Title: Prdm11 (PR domain-containing protein 11) in Mus musculus

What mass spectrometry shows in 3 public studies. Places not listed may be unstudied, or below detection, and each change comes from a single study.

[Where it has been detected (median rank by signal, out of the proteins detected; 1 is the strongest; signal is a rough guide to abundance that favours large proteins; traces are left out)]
  intestinal organoids [rank 2300 of 4600 (1 study)]
  kidney glomerulus [rank 6100 of 8800 (1 study)]

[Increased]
  4 weeks vs 1 week of age [brain of C57BL/6J mice]: 2x (n=9)